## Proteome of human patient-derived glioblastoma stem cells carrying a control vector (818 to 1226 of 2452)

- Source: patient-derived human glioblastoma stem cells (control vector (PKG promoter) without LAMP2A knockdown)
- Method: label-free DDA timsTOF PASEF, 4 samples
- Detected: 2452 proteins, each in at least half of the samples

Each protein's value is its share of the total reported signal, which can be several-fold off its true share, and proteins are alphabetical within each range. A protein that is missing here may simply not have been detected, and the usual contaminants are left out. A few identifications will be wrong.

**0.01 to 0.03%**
AAAS (Aladin); AASS (Alpha-aminoadipic semialdehyde synthase, mitochondrial); ABHD10 (Palmitoyl-protein thioesterase ABHD10, mitochondrial); ACOT8 (Acyl-coenzyme A thioesterase 8); ACOX1 (Peroxisomal acyl-coenzyme A oxidase 1); ACTL6A (Actin-like protein 6A); AHCY (Adenosylhomocysteinase); AHCYL1 (S-adenosylhomocysteine hydrolase-like protein 1); AHCYL2 (Adenosylhomocysteinase 3); ALDH6A1 (Methylmalonate-semialdehyde/malonate-semialdehyde dehydrogenase [acylating], mitochondrial); API5 (Apoptosis inhibitor 5); APOL2 (Apolipoprotein L2); ARL1 (ADP-ribosylation factor-like protein 1); ARPC3 (Actin-related protein 2/3 complex subunit 3); ATL2 (Atlastin-2).
ATP1B1 (Sodium/potassium-transporting ATPase subunit beta-1); ATP6AP2 (Renin receptor); ATP6V0D1 (V-type proton ATPase subunit d 1); ATP6V1B2 (V-type proton ATPase subunit B, brain isoform); B2M (Beta-2-microglobulin); BCL2L13 (Bcl-2-like protein 13); BRI3BP (BRI3-binding protein); CADM1 (Cell adhesion molecule 1); CAND1 (Cullin-associated NEDD8-dissociated protein 1); CAP1 (Adenylyl cyclase-associated protein 1); CAPZB (F-actin-capping protein subunit beta); CDH2 (Cadherin-2); CHTOP (Chromatin target of PRMT1 protein); CKAP5 (Cytoskeleton-associated protein 5); CLPP (ATP-dependent Clp protease proteolytic subunit, mitochondrial).
COMT (Catechol O-methyltransferase); COPB2 (Coatomer subunit beta'); COX5A (Cytochrome c oxidase subunit 5A, mitochondrial); CPOX (Oxygen-dependent coproporphyrinogen-III oxidase, mitochondrial); CSTF3 (Cleavage stimulation factor subunit 3); CTNNBL1 (Beta-catenin-like protein 1); CYB5R1 (NADH-cytochrome b5 reductase 1); CYFIP1 (Cytoplasmic FMR1-interacting protein 1); DCBLD2 (Discoidin, CUB and LCCL domain-containing protein 2); DCXR (L-xylulose reductase); DDX1 (ATP-dependent RNA helicase DDX1); DNAJA1 (DnaJ homolog subfamily A member 1); DNAJA3 (DnaJ homolog subfamily A member 3, mitochondrial); DOLPP1 (Dolichyldiphosphatase 1); DSG2 (Desmoglein-2).
DYNLL1 (Dynein light chain 1, cytoplasmic); EEF1B2 (Elongation factor 1-beta); EHD2 (EH domain-containing protein 2); EHD4 (EH domain-containing protein 4); EIF2S1 (Eukaryotic translation initiation factor 2 subunit 1); EIF2S2 (Eukaryotic translation initiation factor 2 subunit 2); EIF3L (Eukaryotic translation initiation factor 3 subunit L); EIF4G1 (Eukaryotic translation initiation factor 4 gamma 1); EIF4G2 (Eukaryotic translation initiation factor 4 gamma 2); EMC2 (ER membrane protein complex subunit 2); EMC3 (ER membrane protein complex subunit 3); EML4 (Echinoderm microtubule-associated protein-like 4); ERBIN (Erbin); ETFB (Electron transfer flavoprotein subunit beta); EWSR1 (RNA-binding protein EWS).
FADS2 (Acyl-CoA 6-desaturase); FAM3C (Protein FAM3C); FIP1L1 (Pre-mRNA 3'-end-processing factor FIP1); FKBP8 (Peptidyl-prolyl cis-trans isomerase FKBP8); FTSJ3 (pre-rRNA 2'-O-ribose RNA methyltransferase FTSJ3); FUBP3 (Far upstream element-binding protein 3); FUCA1 (Tissue alpha-L-fucosidase); G3BP2 (Ras GTPase-activating protein-binding protein 2); GATD3 (Glutamine amidotransferase-like class 1 domain-containing protein 3, mitochondrial); GLIPR2 (Golgi-associated plant pathogenesis-related protein 1); GNAQ (Guanine nucleotide-binding protein G(q) subunit alpha); GNB2 (Guanine nucleotide-binding protein G(I)/G(S)/G(T) subunit beta-2); GNL3 (Guanine nucleotide-binding protein-like 3); GOLGA2 (Golgin subfamily A member 2); GOSR2 (Golgi SNAP receptor complex member 2).
GPAA1 (GPI-anchor transamidase component GPAA1); GRPEL1 (GrpE protein homolog 1, mitochondrial); GSN (Gelsolin); HARS2 (Histidine--tRNA ligase, mitochondrial); HCFC1 (Host cell factor 1); HDAC2 (Histone deacetylase 2); HEATR1 (HEAT repeat-containing protein 1); HSPB1 (Heat shock protein beta-1); IDH3G (Isocitrate dehydrogenase [NAD] subunit gamma, mitochondrial); IGFBP7 (Insulin-like growth factor-binding protein 7); ILVBL (2-hydroxyacyl-CoA lyase 2); JUP (Junction plakoglobin); KARS1 (Lysine--tRNA ligase); KHDRBS3 (KH domain-containing, RNA-binding, signal transduction-associated protein 3); LAMC1 (Laminin subunit gamma-1).
LEMD2 (LEM domain-containing protein 2); LGALS3BP (Galectin-3-binding protein); LRRC8A (Volume-regulated anion channel subunit LRRC8A); LSG1 (Large subunit GTPase 1 homolog); MAGT1 (Dolichyl-diphosphooligosaccharide--protein glycosyltransferase subunit MAGT1); MARS1 (Methionine--tRNA ligase, cytoplasmic); MCCC1 (Methylcrotonoyl-CoA carboxylase subunit alpha, mitochondrial); MCM2 (DNA replication licensing factor MCM2); MCM3 (DNA replication licensing factor MCM3); MCM6 (DNA replication licensing factor MCM6); MDC1 (Mediator of DNA damage checkpoint protein 1); MDH1 (Malate dehydrogenase, cytoplasmic); MKI67 (Proliferation marker protein Ki-67); MPC2 (Mitochondrial pyruvate carrier 2); MPDU1 (Mannose-P-dolichol utilization defect 1 protein).
MRPL1 (Large ribosomal subunit protein uL1m); MRPL15 (Large ribosomal subunit protein uL15m); MRPL4 (Large ribosomal subunit protein uL4m); MRPL41 (Large ribosomal subunit protein mL41); MRPL45 (Large ribosomal subunit protein mL45); MRPS2 (Small ribosomal subunit protein uS2m); MRPS22 (Small ribosomal subunit protein mS22); MRPS31 (Small ribosomal subunit protein mS31); MRPS34 (Small ribosomal subunit protein mS34); MRPS35 (Small ribosomal subunit protein mS35); MRPS5 (Small ribosomal subunit protein uS5m); MRPS7 (Small ribosomal subunit protein uS7m); MRRF (Ribosome-recycling factor, mitochondrial); MTA2 (Metastasis-associated protein MTA2); MTCL1 (Microtubule cross-linking factor 1).
MTHFD1L (Monofunctional C1-tetrahydrofolate synthase, mitochondrial); MTHFD2 (Bifunctional methylenetetrahydrofolate dehydrogenase/cyclohydrolase, mitochondrial); MTREX (Exosome RNA helicase MTR4); MTX1 (Metaxin-1); MXRA7 (Matrix-remodeling-associated protein 7); MYEF2 (Myelin expression factor 2); MYL12A/MYL12B (Myosin regulatory light chain 12A); NACA (Nascent polypeptide-associated complex subunit alpha, muscle-specific form); NAT10 (RNA cytidine acetyltransferase); NCAM1 (Neural cell adhesion molecule 1); NDUFA4 (Cytochrome c oxidase subunit NDUFA4); NDUFS8 (NADH dehydrogenase [ubiquinone] iron-sulfur protein 8, mitochondrial); NDUFV1 (NADH dehydrogenase [ubiquinone] flavoprotein 1, mitochondrial); NF2 (Merlin); NHP2 (H/ACA ribonucleoprotein complex subunit 2).
NIPSNAP2 (Protein NipSnap homolog 2); NOLC1 (Nucleolar and coiled-body phosphoprotein 1); NRAS (GTPase NRas); P4HA1 (Prolyl 4-hydroxylase subunit alpha-1); PA2G4 (Proliferation-associated protein 2G4); PABPN1 (Polyadenylate-binding protein 2); PALM2AKAP2 (PALM2-AKAP2 fusion protein); PDE12 (2',5'-phosphodiesterase 12); PDS5B (Sister chromatid cohesion protein PDS5 homolog B); PFKP (ATP-dependent 6-phosphofructokinase, platelet type); PGAM5 (Serine/threonine-protein phosphatase PGAM5, mitochondrial); PHIP (PH-interacting protein); PIGK (GPI-anchor transamidase); PLCB3 (1-phosphatidylinositol 4,5-bisphosphate phosphodiesterase beta-3); PLD3 (5'-3' exonuclease PLD3).
PLXNB2 (Plexin-B2); PMPCA (Mitochondrial-processing peptidase subunit alpha); PMPCB (Mitochondrial-processing peptidase subunit beta); POLDIP2 (Polymerase delta-interacting protein 2); POLDIP3 (Polymerase delta-interacting protein 3); PRDX1 (Peroxiredoxin-1); PRDX6 (Peroxiredoxin-6); PRKAR2A (cAMP-dependent protein kinase type II-alpha regulatory subunit); PRP4K (Serine/threonine-protein kinase PRP4 homolog); PRXL2A (Peroxiredoxin-like 2A); PSMA5 (Proteasome subunit alpha type-5); PSMC3 (26S proteasome regulatory subunit 6A); PSMC6 (26S proteasome regulatory subunit 10B); PSMD1 (26S proteasome non-ATPase regulatory subunit 1); PSMD12 (26S proteasome non-ATPase regulatory subunit 12).
PSMD13 (26S proteasome non-ATPase regulatory subunit 13); PSMD3 (26S proteasome non-ATPase regulatory subunit 3); PSMD7 (26S proteasome non-ATPase regulatory subunit 7); PUM3 (Pumilio homolog 3); PYCR2 (Pyrroline-5-carboxylate reductase 2); RAB13 (Ras-related protein Rab-13); RAB32 (Ras-related protein Rab-32); RAB5B (Ras-related protein Rab-5B); RAB8A (Ras-related protein Rab-8A); RBBP4 (Histone-binding protein RBBP4); RBM10 (RNA-binding protein 10); RBM34 (RNA-binding protein 34); RBM8A (RNA-binding protein 8A); RHOC (Rho-related GTP-binding protein RhoC); RPF2 (Ribosome production factor 2 homolog).
RPS15 (Small ribosomal subunit protein uS19); RPS23 (Small ribosomal subunit protein uS12); RPS26/RPS26P11 (Small ribosomal subunit protein eS26); RRAS (Ras-related protein R-Ras); RRS1 (Ribosome biogenesis regulatory protein homolog); RTCB (RNA-splicing ligase RtcB homolog); SAFB2 (Scaffold attachment factor B2); SARNP (SAP domain-containing ribonucleoprotein); SCAMP1 (Secretory carrier-associated membrane protein 1); SDHB (Succinate dehydrogenase [ubiquinone] iron-sulfur subunit, mitochondrial); SEPTIN11 (Septin-11); SEPTIN2 (Septin-2); SERBP1 (SERPINE1 mRNA-binding protein 1); SET/SETSIP (Protein SET); SF3A2 (Splicing factor 3A subunit 2).
SLC16A1 (Monocarboxylate transporter 1); SLC25A12 (Electrogenic aspartate/glutamate antiporter SLC25A12, mitochondrial); SLC27A4 (Long-chain fatty acid transport protein 4); SLC7A5 (Large neutral amino acids transporter small subunit 1); SMARCA4 (SWI/SNF-related matrix-associated actin-dependent regulator of chromatin subfamily A member 4); SNRPB2 (U2 small nuclear ribonucleoprotein B''); SOAT1 (Sterol O-acyltransferase 1); SON (Protein SON); SORT1 (Sortilin); SPCS1 (Signal peptidase complex subunit 1); SPCS3 (Signal peptidase complex subunit 3); SRP54 (Signal recognition particle subunit SRP54); SRP72 (Signal recognition particle subunit SRP72); SRSF2 (Serine/arginine-rich splicing factor 2); SRSF6 (Serine/arginine-rich splicing factor 6).
SSR3 (Translocon-associated protein subunit gamma); STIP1 (Stress-induced-phosphoprotein 1); STOM (Stomatin); STRAP (Serine-threonine kinase receptor-associated protein); STX12 (Syntaxin-12); STX4 (Syntaxin-4); SUN1 (SUN domain-containing protein 1); SYPL1 (Synaptophysin-like protein 1); TAPBP (Tapasin); TBL2 (Transducin beta-like protein 2); TCOF1 (Treacle protein); TEX264 (Testis-expressed protein 264); TM9SF2 (Transmembrane 9 superfamily member 2); TMEM14C (Transmembrane protein 14C); TMEM165 (Putative divalent cation/proton antiporter TMEM165).
TMEM201 (Transmembrane protein 201); TMEM205 (Transmembrane protein 205); TPM3 (Tropomyosin alpha-3 chain); TPP1 (Tripeptidyl-peptidase 1); TRA2A (Transformer-2 protein homolog alpha); TUBA1C (Tubulin alpha-1C chain); TXNRD1 (Thioredoxin reductase 1, cytoplasmic); USO1 (General vesicular transport factor p115); VKORC1L1 (Vitamin K epoxide reductase complex subunit 1-like protein 1); YWHAG (14-3-3 protein gamma); YWHAQ (14-3-3 protein theta); ZC3HAV1 (Zinc finger CCCH-type antiviral protein 1).

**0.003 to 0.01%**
AARS2 (Alanine--tRNA ligase, mitochondrial); ABCC1 (Multidrug resistance-associated protein 1); ACTR1A (Alpha-centractin); ACTR2 (Actin-related protein 2); ADD1 (Alpha-adducin); AGPAT1 (1-acyl-sn-glycerol-3-phosphate acyltransferase alpha); ALDH4A1 (Delta-1-pyrroline-5-carboxylate dehydrogenase, mitochondrial); ALDH9A1 (4-trimethylaminobutyraldehyde dehydrogenase); ALG5 (Dolichyl-phosphate beta-glucosyltransferase); APOO (MICOS complex subunit MIC26); ARF6 (ADP-ribosylation factor 6); ARL6IP1 (ADP-ribosylation factor-like protein 6-interacting protein 1); ATL1 (Atlastin-1); ATP6V0A1 (V-type proton ATPase 116 kDa subunit a 1); AXL (Tyrosine-protein kinase receptor UFO); BAG2 (BAG family molecular chaperone regulator 2); BANF1 (Barrier-to-autointegration factor); BAX (Apoptosis regulator BAX); BCAM (Basal cell adhesion molecule); BUB3 (Mitotic checkpoint protein BUB3).
CASK (Peripheral plasma membrane protein CASK); CAVIN2 (Caveolae-associated protein 2); CD276 (CD276 antigen); CD47 (Leukocyte surface antigen CD47); CDK5RAP3 (CDK5 regulatory subunit-associated protein 3); CEMIP2 (Cell surface hyaluronidase CEMIP2); CGAS (Cyclic GMP-AMP synthase); CISD2 (CDGSH iron-sulfur domain-containing protein 2); CLCC1 (Chloride channel CLIC-like protein 1); CLPTM1L (Lipid scramblase CLPTM1L); CNN3 (Calponin-3); COA3 (Cytochrome c oxidase assembly factor 3 homolog, mitochondrial); COL11A1 (Collagen alpha-1(XI) chain); COPB1 (Coatomer subunit beta); CPSF1 (Cleavage and polyadenylation specificity factor subunit 1); CPSF7 (Cleavage and polyadenylation specificity factor subunit 7); DARS1 (Aspartate--tRNA ligase, cytoplasmic); DDX24 (ATP-dependent RNA helicase DDX24); DDX42 (ATP-dependent RNA helicase DDX42); DDX46 (Probable ATP-dependent RNA helicase DDX46).
DDX50 (ATP-dependent RNA helicase DDX50); DDX6 (Probable ATP-dependent RNA helicase DDX6); DNAJC3 (DnaJ homolog subfamily C member 3); DST (Dystonin); EIF3C/EIF3CL (Eukaryotic translation initiation factor 3 subunit C); EIF3F (Eukaryotic translation initiation factor 3 subunit F); EIF6 (Eukaryotic translation initiation factor 6); EPDR1 (Mammalian ependymin-related protein 1); ERLIN1 (Erlin-1); ETFDH (Electron transfer flavoprotein-ubiquinone oxidoreductase, mitochondrial); FAM162A (Protein FAM162A); FUBP1 (Far upstream element-binding protein 1); GADD45GIP1 (Large ribosomal subunit protein mL64); GALNT2 (Polypeptide N-acetylgalactosaminyltransferase 2); GAR1 (H/ACA ribonucleoprotein complex subunit 1); HDGFL2 (Hepatoma-derived growth factor-related protein 2); HDHD5 (Haloacid dehalogenase-like hydrolase domain-containing 5); HMGCL (Hydroxymethylglutaryl-CoA lyase, mitochondrial); HMGN1 (Non-histone chromosomal protein HMG-14); HSP90AB2P (Putative heat shock protein HSP 90-beta 2).
HSPH1 (Heat shock protein 105 kDa); IER3IP1 (Immediate early response 3-interacting protein 1); IFI16 (Gamma-interferon-inducible protein 16); IK (Protein Red); IKBIP (Inhibitor of nuclear factor kappa-B kinase-interacting protein); IPO7 (Importin-7); ITGA2 (Integrin alpha-2); ITPR3 (Inositol 1,4,5-trisphosphate-gated calcium channel ITPR3); KMT2C (Histone-lysine N-methyltransferase 2C); KPNA1 (Importin subunit alpha-5); LACTB (Serine beta-lactamase-like protein LACTB, mitochondrial); LAMB1 (Laminin subunit beta-1); LAMTOR1 (Ragulator complex protein LAMTOR1); LDLR (Low-density lipoprotein receptor); LNPK (Endoplasmic reticulum junction formation protein lunapark); LPCAT2 (Lysophosphatidylcholine acyltransferase 2); LUC7L3 (Luc7-like protein 3); MAN2B1 (Lysosomal alpha-mannosidase); MCM4 (DNA replication licensing factor MCM4); MCM5 (DNA replication licensing factor MCM5).
MCM7 (DNA replication licensing factor MCM7); MFN2 (Mitofusin-2); MGST3 (Glutathione S-transferase 3, mitochondrial); MICU1 (Calcium uptake protein 1, mitochondrial); MOSPD2 (Motile sperm domain-containing protein 2); MRPL19 (Large ribosomal subunit protein bL19m); MRPL22 (Large ribosomal subunit protein uL22m); MRPL3 (Large ribosomal subunit protein uL3m); MRPL37 (Large ribosomal subunit protein mL37); MRPL44 (Large ribosomal subunit protein mL44); MRPS18B (Small ribosomal subunit protein mS40); MRTO4 (mRNA turnover protein 4 homolog); MTA1 (Metastasis-associated protein MTA1); MTX2 (Metaxin-2); MYDGF (Myeloid-derived growth factor); NAXE (NAD(P)H-hydrate epimerase); NCOA5 (Nuclear receptor coactivator 5); NDC1 (Nucleoporin NDC1); NDUFA10 (NADH dehydrogenase [ubiquinone] 1 alpha subcomplex subunit 10, mitochondrial); NDUFAF4 (NADH dehydrogenase [ubiquinone] 1 alpha subcomplex assembly factor 4).
NIBAN2 (Protein Niban 2); NME1 (Nucleoside diphosphate kinase A); NPEPPS (Puromycin-sensitive aminopeptidase); NPLOC4 (Nuclear protein localization protein 4 homolog); NXF1 (Nuclear RNA export factor 1); OCIAD2 (OCIA domain-containing protein 2); OSBPL3 (Oxysterol-binding protein-related protein 3); PALS2 (Protein PALS2); PCBP2 (Poly(rC)-binding protein 2); PCK2 (Phosphoenolpyruvate carboxykinase [GTP], mitochondrial); PDS5A (Sister chromatid cohesion protein PDS5 homolog A); PELP1 (Proline-, glutamic acid- and leucine-rich protein 1); PGAM1/PGAM2/PGAM4 (Phosphoglycerate mutase 1); PIPOX (Peroxisomal sarcosine oxidase); PLRG1 (Pleiotropic regulator 1); POGZ (Pogo transposable element with ZNF domain); POLR2A (DNA-directed RNA polymerase II subunit RPB1); PPP1R10 (Serine/threonine-protein phosphatase 1 regulatory subunit 10); PRCP (Lysosomal Pro-X carboxypeptidase); PRPF31 (U4/U6 small nuclear ribonucleoprotein Prp31).
PSMA6 (Proteasome subunit alpha type-6); PSMB4 (Proteasome subunit beta type-4); PSMC1 (26S proteasome regulatory subunit 4); PSMC4 (26S proteasome regulatory subunit 6B); PSMD6 (26S proteasome non-ATPase regulatory subunit 6); PSME2 (Proteasome activator complex subunit 2); PSPC1 (Paraspeckle component 1); PTCD3 (Small ribosomal subunit protein mS39); PTRH2 (Peptidyl-tRNA hydrolase 2, mitochondrial); RAB34 (Ras-related protein Rab-34); RBM12B (RNA-binding protein 12B); RBM4 (RNA-binding protein 4); RMDN1 (Regulator of microtubule dynamics protein 1); RPA1 (Replication protein A 70 kDa DNA-binding subunit); RPL38 (Large ribosomal subunit protein eL38); RPS20 (Small ribosomal subunit protein uS10); RPS27/RPS27L (Small ribosomal subunit protein eS27); SAR1A (Small COPII coat GTPase SAR1A); SCP2 (Sterol carrier protein 2); SDF4 (45 kDa calcium-binding protein).
SEL1L (Protein sel-1 homolog 1); SF3B6 (Splicing factor 3B subunit 6); SGPL1 (Sphingosine-1-phosphate lyase 1); SLC25A20 (Mitochondrial carnitine/acylcarnitine carrier protein); SLC39A7 (Zinc transporter SLC39A7); SPTLC1 (Serine palmitoyltransferase 1); SRC (Proto-oncogene tyrosine-protein kinase Src); SRSF11 (Serine/arginine-rich splicing factor 11); ST13/ST13P4/ST13P5 (Hsc70-interacting protein); STAG2 (Cohesin subunit SA-2); STARD9 (StAR-related lipid transfer protein 9); STAT1 (Signal transducer and activator of transcription 1-alpha/beta); STAU1 (Double-stranded RNA-binding protein Staufen homolog 1); SUGP2 (SURP and G-patch domain-containing protein 2); TACO1 (Translational activator of cytochrome c oxidase 1); TBL3 (Transducin beta-like protein 3); TIMM23/TIMM23B (Mitochondrial import inner membrane translocase subunit Tim23); TMED5 (Transmembrane emp24 domain-containing protein 5); TMEM126A (Transmembrane protein 126A); TMEM97 (Sigma intracellular receptor 2).
TMOD3 (Tropomodulin-3); TMT1B (Thiol S-methyltransferase TMT1B); TMX4 (Thioredoxin-related transmembrane protein 4); TOR1AIP2 (Torsin-1A-interacting protein 2); TWF1 (Twinfilin-1); UBQLN1 (Ubiquilin-1); UFSP2 (Ufm1-specific protease 2); UQCRQ (Cytochrome b-c1 complex subunit 8); USP39 (Ubiquitin carboxyl-terminal hydrolase 39); USP7 (Ubiquitin carboxyl-terminal hydrolase 7); VAMP7 (Vesicle-associated membrane protein 7); XAB2 (Pre-mRNA-splicing factor SYF1).